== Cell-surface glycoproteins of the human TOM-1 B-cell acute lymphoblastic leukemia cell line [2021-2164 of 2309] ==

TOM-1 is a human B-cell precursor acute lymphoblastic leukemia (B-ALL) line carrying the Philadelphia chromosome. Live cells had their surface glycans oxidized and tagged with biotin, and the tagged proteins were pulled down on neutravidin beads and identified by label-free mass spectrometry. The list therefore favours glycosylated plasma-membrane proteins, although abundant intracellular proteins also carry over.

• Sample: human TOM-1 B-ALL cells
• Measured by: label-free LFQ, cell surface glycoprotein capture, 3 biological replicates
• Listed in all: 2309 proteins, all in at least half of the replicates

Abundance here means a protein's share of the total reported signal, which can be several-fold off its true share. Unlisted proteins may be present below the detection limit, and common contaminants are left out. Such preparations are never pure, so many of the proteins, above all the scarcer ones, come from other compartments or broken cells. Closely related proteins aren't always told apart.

{"Symbol": "TOR1A", "Protein id": "O14656", "Description": "Torsin-1A", "Share (ppm)": 11, "Known location": "endoplasmic reticulum and nucleus"}
{"Symbol": "CLEC5A", "Protein id": "Q9NY25", "Description": "C-type lectin domain family 5 member A", "Share (ppm)": 11, "Known location": "cell membrane"}
{"Symbol": "DNAJC10", "Protein id": "Q8IXB1", "Description": "DnaJ homolog subfamily C member 10", "Share (ppm)": 11, "Known location": "endoplasmic reticulum"}
{"Symbol": "ANXA4", "Protein id": "P09525", "Description": "Annexin A4", "Share (ppm)": 11, "Known location": "zymogen granule membrane"}
{"Symbol": "ANO1", "Protein id": "Q5XXA6", "Description": "Anoctamin-1", "Share (ppm)": 11, "Known location": "apical cell membrane and presynapse"}
{"Symbol": "ACADM", "Protein id": "P11310", "Description": "Medium-chain specific acyl-CoA dehydrogenase, mitochondrial", "Share (ppm)": 11, "Known location": "mitochondrion"}
{"Symbol": "MBD3", "Protein id": "O95983", "Description": "Methyl-CpG-binding domain protein 3", "Share (ppm)": 10, "Known location": "nucleus and chromosome"}
{"Symbol": "MAGOHB/MAGOH", "Protein id": "Q96A72", "Description": "Protein mago nashi homolog 2", "Share (ppm)": 10, "Known location": "nucleus"}
{"Symbol": "CDK9", "Protein id": "P50750", "Description": "Cyclin-dependent kinase 9", "Share (ppm)": 10, "Known location": "nucleus and cytoplasm"}
{"Symbol": "ILK", "Protein id": "Q13418", "Description": "Scaffold protein ILK", "Share (ppm)": 10, "Known location": "cell junction and focal adhesion"}
{"Symbol": "BOLA2", "Protein id": "Q9H3K6", "Description": "BolA-like protein 2", "Share (ppm)": 10, "Known location": "cytoplasm and nucleus"}
{"Symbol": "PSD3", "Protein id": "Q9NYI0", "Description": "PH and SEC7 domain-containing protein 3", "Share (ppm)": 10, "Known location": "cell membrane and cell projection"}
{"Symbol": "NCAPG2", "Protein id": "Q86XI2", "Description": "Condensin-2 complex subunit G2", "Share (ppm)": 10, "Known location": "nucleus"}
{"Symbol": "HPRT1", "Protein id": "P00492", "Description": "Hypoxanthine-guanine phosphoribosyltransferase", "Share (ppm)": 10, "Known location": "cytoplasm"}
{"Symbol": "MARK2", "Protein id": "Q7KZI7", "Description": "Serine/threonine-protein kinase MARK2", "Share (ppm)": 10, "Known location": "cell membrane and cytoplasm"}
{"Symbol": "FMNL2", "Protein id": "Q96PY5", "Description": "Formin-like protein 2", "Share (ppm)": 10, "Known location": "cytoplasm"}
{"Symbol": "PPP1CC", "Protein id": "P36873", "Description": "Serine/threonine-protein phosphatase PP1-gamma catalytic subunit", "Share (ppm)": 10, "Known location": "cytoplasm and nucleus"}
{"Symbol": "KDM1A", "Protein id": "O60341", "Description": "Lysine-specific histone demethylase 1A", "Share (ppm)": 10, "Known location": "nucleus and chromosome"}
{"Symbol": "SPART", "Protein id": "Q8N0X7", "Description": "Spartin", "Share (ppm)": 10, "Known location": "cytoplasm and midbody"}
{"Symbol": "SPCS1", "Protein id": "Q9Y6A9", "Description": "Signal peptidase complex subunit 1", "Share (ppm)": 10, "Known location": "endoplasmic reticulum"}
{"Symbol": "FPGS", "Protein id": "Q05932", "Description": "Folylpolyglutamate synthase, mitochondrial", "Share (ppm)": 10, "Known location": "mitochondrion and cytoplasm"}
{"Symbol": "WDHD1", "Protein id": "O75717", "Description": "WD repeat and HMG-box DNA-binding protein 1", "Share (ppm)": 10, "Known location": "nucleus and nucleoplasm"}
{"Symbol": "SLC25A19", "Protein id": "Q9HC21", "Description": "Mitochondrial thiamine pyrophosphate carrier", "Share (ppm)": 10, "Known location": "mitochondrion"}
{"Symbol": "COPS2", "Protein id": "P61201", "Description": "COP9 signalosome complex subunit 2", "Share (ppm)": 10, "Known location": "cytoplasm and nucleus"}
{"Symbol": "RNF2", "Protein id": "Q99496", "Description": "E3 ubiquitin-protein ligase RING2", "Share (ppm)": 10, "Known location": "nucleus and cytoplasm"}
{"Symbol": "SLAIN1", "Protein id": "Q8ND83", "Description": "SLAIN motif-containing protein 1", "Share (ppm)": 10, "Known location": "cytoplasm and cytoskeleton"}
{"Symbol": "FERMT2", "Protein id": "Q96AC1", "Description": "Fermitin family homolog 2", "Share (ppm)": 9.9, "Known location": "cytoplasm and cell cortex"}
{"Symbol": "RTF1", "Protein id": "Q92541", "Description": "RNA polymerase-associated protein RTF1 homolog", "Share (ppm)": 9.9, "Known location": "nucleus and nucleoplasm"}
{"Symbol": "VAPB", "Protein id": "O95292", "Description": "Vesicle-associated membrane protein-associated protein B/C", "Share (ppm)": 9.9, "Known location": "endoplasmic reticulum"}
{"Symbol": "DNTTIP2", "Protein id": "Q5QJE6", "Description": "Deoxynucleotidyltransferase terminal-interacting protein 2", "Share (ppm)": 9.9, "Known location": "nucleus and nucleolus"}
{"Symbol": "TASOR", "Protein id": "Q9UK61", "Description": "Protein TASOR", "Share (ppm)": 9.9, "Known location": "nucleus and chromosome"}
{"Symbol": "SLC44A1", "Protein id": "Q8WWI5", "Description": "Choline transporter-like protein 1", "Share (ppm)": 9.9, "Known location": "cell membrane and mitochondrion"}
{"Symbol": "CYBC1", "Protein id": "Q9BQA9", "Description": "Cytochrome b-245 chaperone 1", "Share (ppm)": 9.9, "Known location": "endoplasmic reticulum"}
{"Symbol": "ZC3HAV1L", "Protein id": "Q96H79", "Description": "Zinc finger CCCH-type antiviral protein 1-like", "Share (ppm)": 9.8, "Known location": ""}
{"Symbol": "NME2/NME2P1", "Protein id": "P22392", "Description": "Nucleoside diphosphate kinase B", "Share (ppm)": 9.8, "Known location": "cytoplasm and cell projection"}
{"Symbol": "PPM1G", "Protein id": "O15355", "Description": "Protein phosphatase 1G", "Share (ppm)": 9.8, "Known location": "cytoplasm and membrane"}
{"Symbol": "EIF4B", "Protein id": "P23588", "Description": "Eukaryotic translation initiation factor 4B", "Share (ppm)": 9.7, "Known location": ""}
{"Symbol": "IPO9", "Protein id": "Q96P70", "Description": "Importin-9", "Share (ppm)": 9.7, "Known location": "cytoplasm and nucleus"}
{"Symbol": "IPO4", "Protein id": "Q8TEX9", "Description": "Importin-4", "Share (ppm)": 9.7, "Known location": "cytoplasm and nucleus"}
{"Symbol": "PIP5K1A", "Protein id": "Q99755", "Description": "Phosphatidylinositol 4-phosphate 5-kinase type-1 alpha", "Share (ppm)": 9.7, "Known location": "cell membrane and cytoplasm"}
{"Symbol": "SLC16A2", "Protein id": "P36021", "Description": "Monocarboxylate transporter 8", "Share (ppm)": 9.6, "Known location": "cell membrane and apical cell membrane"}
{"Symbol": "SORD", "Protein id": "Q00796", "Description": "Sorbitol dehydrogenase", "Share (ppm)": 9.6, "Known location": "mitochondrion and cell projection"}
{"Symbol": "EWSR1", "Protein id": "Q01844", "Description": "RNA-binding protein EWS", "Share (ppm)": 9.6, "Known location": "nucleus and cytoplasm"}
{"Symbol": "AZGP1", "Protein id": "P25311", "Description": "Zinc-alpha-2-glycoprotein", "Share (ppm)": 9.5, "Known location": "secreted"}
{"Symbol": "NELFB", "Protein id": "Q8WX92", "Description": "Negative elongation factor B", "Share (ppm)": 9.5, "Known location": "nucleus"}
{"Symbol": "STIM2", "Protein id": "Q9P246", "Description": "Stromal interaction molecule 2", "Share (ppm)": 9.5, "Known location": "endoplasmic reticulum"}
{"Symbol": "STK4", "Protein id": "Q13043", "Description": "Serine/threonine-protein kinase 4", "Share (ppm)": 9.4, "Known location": "cytoplasm and nucleus"}
{"Symbol": "ACSL1", "Protein id": "P33121", "Description": "Long-chain-fatty-acid--CoA ligase 1", "Share (ppm)": 9.4, "Known location": "mitochondrion and peroxisome"}
{"Symbol": "RAP2B", "Protein id": "P61225", "Description": "Ras-related protein Rap-2b", "Share (ppm)": 9.4, "Known location": "recycling endosome membrane"}
{"Symbol": "WRNIP1", "Protein id": "Q96S55", "Description": "ATPase WRNIP1", "Share (ppm)": 9.4, "Known location": "nucleus and cytoplasm"}
{"Symbol": "CXXC1", "Protein id": "Q9P0U4", "Description": "CXXC-type zinc finger protein 1", "Share (ppm)": 9.4, "Known location": "nucleus"}
{"Symbol": "NOB1", "Protein id": "Q9ULX3", "Description": "RNA-binding protein NOB1", "Share (ppm)": 9.3, "Known location": "nucleus"}
{"Symbol": "BCL11A", "Protein id": "Q9H165", "Description": "BCL11 transcription factor A", "Share (ppm)": 9.3, "Known location": "cytoplasm and nucleus"}
{"Symbol": "FYN", "Protein id": "P06241", "Description": "Tyrosine-protein kinase Fyn", "Share (ppm)": 9.3, "Known location": "cytoplasm and nucleus"}
{"Symbol": "CREG1", "Protein id": "O75629", "Description": "Protein CREG1", "Share (ppm)": 9.2, "Known location": "secreted"}
{"Symbol": "SRPK1", "Protein id": "Q96SB4", "Description": "SRSF protein kinase 1", "Share (ppm)": 9.2, "Known location": "cytoplasm and nucleus"}
{"Symbol": "CHST14", "Protein id": "Q8NCH0", "Description": "Carbohydrate sulfotransferase 14", "Share (ppm)": 9.2, "Known location": "Golgi"}
{"Symbol": "FKBP8", "Protein id": "Q14318", "Description": "Peptidyl-prolyl cis-trans isomerase FKBP8", "Share (ppm)": 9.1, "Known location": "mitochondrion"}
{"Symbol": "TCERG1", "Protein id": "O14776", "Description": "Transcription elongation regulator 1", "Share (ppm)": 9.1, "Known location": "nucleus"}
{"Symbol": "PCMTD2", "Protein id": "Q9NV79", "Description": "Protein-L-isoaspartate O-methyltransferase domain-containing protein 2", "Share (ppm)": 9.1, "Known location": "cytoplasm"}
{"Symbol": "AGK", "Protein id": "Q53H12", "Description": "Acylglycerol kinase, mitochondrial", "Share (ppm)": 9.1, "Known location": "mitochondrion"}
{"Symbol": "MRPL27", "Protein id": "Q9P0M9", "Description": "Large ribosomal subunit protein bL27m", "Share (ppm)": 9.1, "Known location": "mitochondrion"}
{"Symbol": "MOV10", "Protein id": "Q9HCE1", "Description": "Helicase MOV-10", "Share (ppm)": 9, "Known location": "cytoplasm and p-body"}
{"Symbol": "PEX11B", "Protein id": "O96011", "Description": "Peroxisomal membrane protein 11B", "Share (ppm)": 9, "Known location": "peroxisome"}
{"Symbol": "PDCD6", "Protein id": "O75340", "Description": "Programmed cell death protein 6", "Share (ppm)": 9, "Known location": "endoplasmic reticulum and cytoplasmic vesicle"}
{"Symbol": "SCO1", "Protein id": "O75880", "Description": "Protein SCO1 homolog, mitochondrial", "Share (ppm)": 9, "Known location": "mitochondrion"}
{"Symbol": "WDR18", "Protein id": "Q9BV38", "Description": "WD repeat-containing protein 18", "Share (ppm)": 9, "Known location": "nucleus and nucleolus"}
{"Symbol": "USP14", "Protein id": "P54578", "Description": "Ubiquitin carboxyl-terminal hydrolase 14", "Share (ppm)": 9, "Known location": "cytoplasm and cell membrane"}
{"Symbol": "GPA33", "Protein id": "Q99795", "Description": "Cell surface A33 antigen", "Share (ppm)": 9, "Known location": "membrane"}
{"Symbol": "CDK11B/CDK11A", "Protein id": "P21127", "Description": "Cyclin-dependent kinase 11B", "Share (ppm)": 9, "Known location": "cytoplasm and nucleus"}
{"Symbol": "PSIP1", "Protein id": "O75475", "Description": "PC4 and SFRS1-interacting protein", "Share (ppm)": 9, "Known location": "nucleus"}
{"Symbol": "NSDHL", "Protein id": "Q15738", "Description": "Sterol-4-alpha-carboxylate 3-dehydrogenase, decarboxylating", "Share (ppm)": 8.9, "Known location": "endoplasmic reticulum and lipid droplet"}
{"Symbol": "GPC2", "Protein id": "Q8N158", "Description": "Glypican-2", "Share (ppm)": 8.9, "Known location": "cell membrane and secreted"}
{"Symbol": "SF3B4", "Protein id": "Q15427", "Description": "Splicing factor 3B subunit 4", "Share (ppm)": 8.9, "Known location": "nucleus"}
{"Symbol": "POLR1A", "Protein id": "O95602", "Description": "DNA-directed RNA polymerase I subunit RPA1", "Share (ppm)": 8.9, "Known location": "nucleus and nucleolus"}
{"Symbol": "POM121", "Protein id": "Q96HA1", "Description": "Nuclear envelope pore membrane protein POM 121", "Share (ppm)": 8.9, "Known location": "nucleus and nuclear pore complex"}
{"Symbol": "RNPS1", "Protein id": "Q15287", "Description": "RNA-binding protein with serine-rich domain 1", "Share (ppm)": 8.8, "Known location": "nucleus and cytoplasm"}
{"Symbol": "YWHAH", "Protein id": "Q04917", "Description": "14-3-3 protein eta", "Share (ppm)": 8.8, "Known location": ""}
{"Symbol": "ACVR1", "Protein id": "Q04771", "Description": "Activin receptor type-1", "Share (ppm)": 8.8, "Known location": "membrane"}
{"Symbol": "RPP30", "Protein id": "P78346", "Description": "Ribonuclease P protein subunit p30", "Share (ppm)": 8.7, "Known location": "nucleus and nucleolus"}
{"Symbol": "ACSF2", "Protein id": "Q96CM8", "Description": "Medium-chain acyl-CoA ligase ACSF2, mitochondrial", "Share (ppm)": 8.7, "Known location": "mitochondrion"}
{"Symbol": "EXOC6", "Protein id": "Q8TAG9", "Description": "Exocyst complex component 6", "Share (ppm)": 8.7, "Known location": "cytoplasm and perinuclear region"}
{"Symbol": "PSMD8", "Protein id": "P48556", "Description": "26S proteasome non-ATPase regulatory subunit 8", "Share (ppm)": 8.6, "Known location": ""}
{"Symbol": "NRBP1", "Protein id": "Q9UHY1", "Description": "Nuclear receptor-binding protein", "Share (ppm)": 8.6, "Known location": "cytoplasm and cell cortex"}
{"Symbol": "TSN", "Protein id": "Q15631", "Description": "Translin", "Share (ppm)": 8.6, "Known location": "cytoplasm and nucleus"}
{"Symbol": "MLH1", "Protein id": "P40692", "Description": "DNA mismatch repair protein Mlh1", "Share (ppm)": 8.6, "Known location": "nucleus and chromosome"}
{"Symbol": "CHD2", "Protein id": "O14647", "Description": "Chromodomain-helicase-DNA-binding protein 2", "Share (ppm)": 8.5, "Known location": "nucleus"}
{"Symbol": "LRP8", "Protein id": "Q14114", "Description": "Low-density lipoprotein receptor-related protein 8", "Share (ppm)": 8.5, "Known location": "cell membrane and secreted"}
{"Symbol": "CALHM2", "Protein id": "Q9HA72", "Description": "Calcium homeostasis modulator protein 2", "Share (ppm)": 8.5, "Known location": "cell membrane"}
{"Symbol": "XAB2", "Protein id": "Q9HCS7", "Description": "Pre-mRNA-splicing factor SYF1", "Share (ppm)": 8.5, "Known location": "nucleus"}
{"Symbol": "ALG6", "Protein id": "Q9Y672", "Description": "Dolichyl pyrophosphate Man9GlcNAc2 alpha-1,3-glucosyltransferase", "Share (ppm)": 8.4, "Known location": "endoplasmic reticulum"}
{"Symbol": "PSMD7", "Protein id": "P51665", "Description": "26S proteasome non-ATPase regulatory subunit 7", "Share (ppm)": 8.4, "Known location": ""}
{"Symbol": "PTPN2", "Protein id": "P17706", "Description": "Tyrosine-protein phosphatase non-receptor type 2", "Share (ppm)": 8.4, "Known location": "endoplasmic reticulum and nucleus"}
{"Symbol": "SKIC8", "Protein id": "Q9GZS3", "Description": "Superkiller complex protein 8", "Share (ppm)": 8.4, "Known location": "nucleus and cytoplasm"}
{"Symbol": "NADK2", "Protein id": "Q4G0N4", "Description": "NAD kinase 2, mitochondrial", "Share (ppm)": 8.4, "Known location": "mitochondrion"}
{"Symbol": "LRCH3", "Protein id": "Q96II8", "Description": "DISP complex protein LRCH3", "Share (ppm)": 8.4, "Known location": "cytoplasm"}
{"Symbol": "MRPL38", "Protein id": "Q96DV4", "Description": "Large ribosomal subunit protein mL38", "Share (ppm)": 8.4, "Known location": "mitochondrion"}
{"Symbol": "DAAM1", "Protein id": "Q9Y4D1", "Description": "Disheveled-associated activator of morphogenesis 1", "Share (ppm)": 8.3, "Known location": "cytoplasm and cytoskeleton"}
{"Symbol": "PIGU", "Protein id": "Q9H490", "Description": "GPI-anchor transamidase component PIGU", "Share (ppm)": 8.3, "Known location": "endoplasmic reticulum"}
{"Symbol": "MTFP1", "Protein id": "Q9UDX5", "Description": "Mitochondrial fission process protein 1", "Share (ppm)": 8.3, "Known location": "mitochondrion"}
{"Symbol": "CPSF3", "Protein id": "Q9UKF6", "Description": "Cleavage and polyadenylation specificity factor subunit 3", "Share (ppm)": 8.3, "Known location": "nucleus"}
{"Symbol": "DOCK10", "Protein id": "Q96BY6", "Description": "Dedicator of cytokinesis protein 10", "Share (ppm)": 8.3, "Known location": "nucleus and cytoplasm"}
{"Symbol": "CHORDC1", "Protein id": "Q9UHD1", "Description": "Cysteine and histidine-rich domain-containing protein 1", "Share (ppm)": 8.3, "Known location": ""}
{"Symbol": "GPATCH8", "Protein id": "Q9UKJ3", "Description": "G patch domain-containing protein 8", "Share (ppm)": 8.2, "Known location": ""}
{"Symbol": "RAVER1", "Protein id": "Q8IY67", "Description": "Ribonucleoprotein PTB-binding 1", "Share (ppm)": 8.2, "Known location": "nucleus and cytoplasm"}
{"Symbol": "NUP88", "Protein id": "Q99567", "Description": "Nuclear pore complex protein Nup88", "Share (ppm)": 8.2, "Known location": "nucleus and nuclear pore complex"}
{"Symbol": "SCD5", "Protein id": "Q86SK9", "Description": "Stearoyl-CoA desaturase 5", "Share (ppm)": 8.1, "Known location": "endoplasmic reticulum"}
{"Symbol": "SERINC1", "Protein id": "Q9NRX5", "Description": "Serine incorporator 1", "Share (ppm)": 8.1, "Known location": "endoplasmic reticulum"}
{"Symbol": "NEU3", "Protein id": "Q9UQ49", "Description": "Sialidase-3", "Share (ppm)": 8.1, "Known location": "cell membrane and membrane"}
{"Symbol": "NAA10", "Protein id": "P41227", "Description": "N-alpha-acetyltransferase 10", "Share (ppm)": 8.1, "Known location": "cytoplasm and nucleus"}
{"Symbol": "IRF2BP2", "Protein id": "Q7Z5L9", "Description": "Interferon regulatory factor 2-binding protein 2", "Share (ppm)": 8.1, "Known location": "cytoplasm and nucleus"}
{"Symbol": "TBK1", "Protein id": "Q9UHD2", "Description": "Serine/threonine-protein kinase TBK1", "Share (ppm)": 8.1, "Known location": "cytoplasm"}
{"Symbol": "RABL3", "Protein id": "Q5HYI8", "Description": "Rab-like protein 3", "Share (ppm)": 8.1, "Known location": ""}
{"Symbol": "ITPRIP", "Protein id": "Q8IWB1", "Description": "Inositol 1,4,5-trisphosphate receptor-interacting protein", "Share (ppm)": 8, "Known location": "cell membrane and nucleus"}
{"Symbol": "SHANK3", "Protein id": "Q9BYB0", "Description": "SH3 and multiple ankyrin repeat domains protein 3", "Share (ppm)": 8, "Known location": "cytoplasm and postsynaptic density"}
{"Symbol": "SLC25A40", "Protein id": "Q8TBP6", "Description": "Mitochondrial glutathione transporter SLC25A40", "Share (ppm)": 7.9, "Known location": "mitochondrion"}
{"Symbol": "EIF3M", "Protein id": "Q7L2H7", "Description": "Eukaryotic translation initiation factor 3 subunit M", "Share (ppm)": 7.9, "Known location": "cytoplasm"}
{"Symbol": "ESCO2", "Protein id": "Q56NI9", "Description": "N-acetyltransferase ESCO2", "Share (ppm)": 7.9, "Known location": "nucleus and chromosome"}
{"Symbol": "CBX4", "Protein id": "O00257", "Description": "E3 SUMO-protein ligase CBX4", "Share (ppm)": 7.9, "Known location": "nucleus"}
{"Symbol": "GMIP", "Protein id": "Q9P107", "Description": "GEM-interacting protein", "Share (ppm)": 7.9, "Known location": ""}
{"Symbol": "DDX41", "Protein id": "Q9UJV9", "Description": "Probable ATP-dependent RNA helicase DDX41", "Share (ppm)": 7.8, "Known location": "nucleus and cytoplasm"}
{"Symbol": "TMEM117", "Protein id": "Q9H0C3", "Description": "Transmembrane protein 117", "Share (ppm)": 7.7, "Known location": "cell membrane"}
{"Symbol": "ISG15", "Protein id": "P05161", "Description": "Ubiquitin-like protein ISG15", "Share (ppm)": 7.7, "Known location": "cytoplasm and secreted"}
{"Symbol": "TFIP11", "Protein id": "Q9UBB9", "Description": "Tuftelin-interacting protein 11", "Share (ppm)": 7.7, "Known location": "cytoplasm and nucleus"}
{"Symbol": "DHFR", "Protein id": "P00374", "Description": "Dihydrofolate reductase", "Share (ppm)": 7.7, "Known location": "mitochondrion and cytoplasm"}
{"Symbol": "WDR3", "Protein id": "Q9UNX4", "Description": "WD repeat-containing protein 3", "Share (ppm)": 7.7, "Known location": "nucleus and nucleolus"}
{"Symbol": "NEPRO", "Protein id": "Q6NW34", "Description": "Nucleolus and neural progenitor protein", "Share (ppm)": 7.7, "Known location": "nucleus and nucleolus"}
{"Symbol": "CHD1L", "Protein id": "Q86WJ1", "Description": "Chromodomain-helicase-DNA-binding protein 1-like", "Share (ppm)": 7.7, "Known location": "nucleus and chromosome"}
{"Symbol": "METTL15", "Protein id": "A6NJ78", "Description": "12S rRNA N(4)-cytidine methyltransferase METTL15", "Share (ppm)": 7.7, "Known location": "mitochondrion"}
{"Symbol": "PRKAG1", "Protein id": "P54619", "Description": "5'-AMP-activated protein kinase subunit gamma-1", "Share (ppm)": 7.7, "Known location": ""}
{"Symbol": "CSNK2A2", "Protein id": "P19784", "Description": "Casein kinase II subunit alpha'", "Share (ppm)": 7.7, "Known location": "nucleus and cytoplasm"}
{"Symbol": "IFIT5", "Protein id": "Q13325", "Description": "Interferon-induced protein with tetratricopeptide repeats 5", "Share (ppm)": 7.6, "Known location": "cell projection and ruffle membrane"}
{"Symbol": "CLN3", "Protein id": "Q13286", "Description": "Battenin", "Share (ppm)": 7.6, "Known location": "lysosome and late endosome"}
{"Symbol": "CCM2", "Protein id": "Q9BSQ5", "Description": "Cerebral cavernous malformations 2 protein", "Share (ppm)": 7.6, "Known location": "cytoplasm"}
{"Symbol": "SCPEP1", "Protein id": "Q9HB40", "Description": "Retinoid-inducible serine carboxypeptidase", "Share (ppm)": 7.6, "Known location": "secreted"}
{"Symbol": "ANKRD13A", "Protein id": "Q8IZ07", "Description": "Ankyrin repeat domain-containing protein 13A", "Share (ppm)": 7.6, "Known location": "cell membrane and late endosome"}
{"Symbol": "TMEM106B", "Protein id": "Q9NUM4", "Description": "Transmembrane protein 106B", "Share (ppm)": 7.6, "Known location": "late endosome membrane and lysosome"}
{"Symbol": "GNE", "Protein id": "Q9Y223", "Description": "Bifunctional UDP-N-acetylglucosamine 2-epimerase/N-acetylmannosamine kinase", "Share (ppm)": 7.5, "Known location": "cytoplasm and cytosol"}
{"Symbol": "VCL", "Protein id": "P18206", "Description": "Vinculin", "Share (ppm)": 7.5, "Known location": "cell membrane and cell junction"}
{"Symbol": "EIF4E", "Protein id": "P06730", "Description": "Eukaryotic translation initiation factor 4E", "Share (ppm)": 7.5, "Known location": "cytoplasm and p-body"}
{"Symbol": "TTLL12", "Protein id": "Q14166", "Description": "Tubulin--tyrosine ligase-like protein 12", "Share (ppm)": 7.4, "Known location": "cytoplasm and midbody"}
{"Symbol": "SEC22B", "Protein id": "O75396", "Description": "Vesicle-trafficking protein SEC22b", "Share (ppm)": 7.3, "Known location": "endoplasmic reticulum and Golgi"}
{"Symbol": "KIF2C", "Protein id": "Q99661", "Description": "Kinesin-like protein KIF2C", "Share (ppm)": 7.3, "Known location": "cytoplasm and cytoskeleton"}
{"Symbol": "NIFK", "Protein id": "Q9BYG3", "Description": "MKI67 FHA domain-interacting nucleolar phosphoprotein", "Share (ppm)": 7.3, "Known location": "nucleus and nucleolus"}